Golgin B1 (golgb1) in Danio rerio

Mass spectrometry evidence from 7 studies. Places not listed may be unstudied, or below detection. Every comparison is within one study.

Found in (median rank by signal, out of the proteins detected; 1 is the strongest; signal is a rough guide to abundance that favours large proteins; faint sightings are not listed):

• larval trunk | #540 of 5700 (1 study)
• larva | #1600 of 6000 (1 study)
• atrium | #2700 of 5300 (1 study)
• ventricle | #2700 of 5000 (1 study)
• sperm | #2700 of 4700 (1 study)
• PAC2 cells | #3300 of 6400 (1 study)
• liver | #3200 of 5200 (1 study)
• embryo | #4800 of 7700 (1 study)